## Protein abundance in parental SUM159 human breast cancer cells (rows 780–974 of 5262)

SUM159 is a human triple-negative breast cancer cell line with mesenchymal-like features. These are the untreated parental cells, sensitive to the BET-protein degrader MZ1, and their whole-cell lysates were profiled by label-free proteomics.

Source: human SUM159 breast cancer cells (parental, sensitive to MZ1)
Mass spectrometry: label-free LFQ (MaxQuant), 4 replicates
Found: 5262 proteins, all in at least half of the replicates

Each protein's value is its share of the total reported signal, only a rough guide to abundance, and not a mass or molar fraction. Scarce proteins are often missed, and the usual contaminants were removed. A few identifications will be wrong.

Rank,Gene,Abundance (%)
780,XRN2,0.021
781,ARPC3,0.021
782,SEC61A1,0.021
783,PTMA,0.021
784,SF3A3,0.021
785,HNRNPH1,0.021
786,TUBB6,0.021
787,ANXA7,0.021
788,PSMD8,0.021
789,CASP1,0.021
790,COPS4,0.021
791,AP1M1,0.021
792,FUBP3,0.021
793,IDH1,0.021
794,LAMP1,0.021
795,SMC4,0.021
796,TARDBP,0.021
797,TOP2A,0.021
798,NSFL1C,0.021
799,DCTN1,0.021
800,CAPZA2,0.021
801,IDE,0.021
802,PLOD3,0.021
803,BUB3,0.021
804,NUDT21,0.021
805,NUDT5,0.021
806,ATP5PB,0.021
807,CHORDC1,0.021
808,GTPBP4,0.021
809,NOP2,0.021
810,FTL,0.021
811,S100A10,0.021
812,HNRNPF,0.02
813,PSMD14,0.02
814,TMED9,0.02
815,HNRNPA0,0.02
816,UBE2M,0.02
817,DBN1,0.02
818,PLXNA1,0.02
819,TMPO,0.02
820,CTSB,0.02
821,ANXA4,0.02
822,FERMT2,0.02
823,PDHB,0.02
824,OXCT1,0.02
825,SNRPA,0.02
826,RCN2,0.02
827,TMEM43,0.02
828,EIF1,0.02
829,DDX39B,0.02
830,MT-CO2,0.02
831,USP7,0.02
832,PDCD11,0.02
833,GPX1,0.02
834,DTYMK,0.02
835,SUCLG2,0.02
836,PITRM1,0.02
837,HSD17B12,0.02
838,DLAT,0.02
839,ATL3,0.02
840,ARPC5,0.02
841,CBR3,0.02
842,LAMB1,0.02
843,AP3B1,0.02
844,CHD4,0.02
845,PC,0.02
846,JPT1,0.02
847,HMOX1,0.02
848,SRP54,0.02
849,MAT2B,0.019
850,IDH2,0.019
851,CORO1B,0.019
852,PGM2,0.019
853,SRP9,0.019
854,ABCF1,0.019
855,BRIX1,0.019
856,SNX3,0.019
857,OGDH,0.019
858,PTPN1,0.019
859,CDV3,0.019
860,PSMB7,0.019
861,PDLIM7,0.019
862,FLOT2,0.019
863,EIF5A/EIF5AL1,0.019
864,ELOB,0.019
865,MAPK1,0.019
866,RPL36,0.019
867,ACOT7,0.019
868,UQCRFS1/UQCRFS1P1,0.019
869,MTREX,0.019
870,HCFC1,0.019
871,TRIM25,0.019
872,PFKM,0.019
873,POR,0.019
874,DDX42,0.019
875,ACAT2,0.019
876,ICAM1,0.019
877,DLST,0.019
878,APEH,0.019
879,MTA2,0.019
880,SDF4,0.019
881,HEATR1,0.018
882,PDLIM4,0.018
883,YBX3,0.018
884,PDAP1,0.018
885,FUS,0.018
886,EMD,0.018
887,GNAI2,0.018
888,ATP1B3,0.018
889,GALNT2,0.018
890,ADAR,0.018
891,RAB32,0.018
892,SLIRP,0.018
893,TUBA1C,0.018
894,MGST1,0.018
895,PGLS,0.018
896,MRTO4,0.018
897,MTPN,0.018
898,SKP1,0.018
899,DNAJC8,0.018
900,PRRC2C,0.018
901,RANBP2,0.018
902,NANS,0.018
903,GFM1,0.018
904,BAG3,0.018
905,ARPC1A,0.018
906,CAST,0.018
907,EIF4A2,0.018
908,DIAPH1,0.018
909,CTNND1,0.018
910,EEF1E1,0.018
911,CCN1,0.018
912,DDX46,0.018
913,EIF3J,0.018
914,UMPS,0.018
915,SNRPB/SNRPN,0.018
916,SCP2,0.018
917,PFDN1,0.018
918,DST,0.018
919,IKBIP,0.018
920,DNM2,0.017
921,GSR,0.017
922,ITGAV,0.017
923,ABCG2,0.017
924,UQCRB,0.017
925,PFDN6,0.017
926,ATXN2L,0.017
927,PSPC1,0.017
928,TWF1,0.017
929,RPL32,0.017
930,SRSF6,0.017
931,HPRT1,0.017
932,PSMD5,0.017
933,DECR1,0.017
934,VPS26A,0.017
935,SNRPE,0.017
936,SRSF9,0.017
937,DYNC1I2,0.017
938,HK2,0.017
939,HNRNPAB,0.017
940,EBNA1BP2,0.017
941,CYB5A,0.017
942,AP3D1,0.017
943,GET3,0.017
944,UBE2K,0.017
945,IDH3A,0.017
946,PSMB6,0.017
947,PSME3,0.017
948,FAM120A,0.016
949,CNOT1,0.016
950,SF1,0.016
951,CTPS1,0.016
952,BLTP3A,0.016
953,TECR,0.016
954,KPNA4,0.016
955,ABCF2,0.016
956,NCLN,0.016
957,HAT1,0.016
958,REXO2,0.016
959,RALY,0.016
960,ENAH,0.016
961,MCCC2,0.016
962,SYAP1,0.016
963,COPS2,0.016
964,DNAJB11,0.016
965,PPP1CA,0.016
966,CNN2,0.016
967,IPO9,0.016
968,BCCIP,0.016
969,VBP1,0.016
970,PPP1R12A,0.016
971,RRM1,0.016
972,CPNE3,0.016
973,BASP1,0.016
974,EIF3H,0.016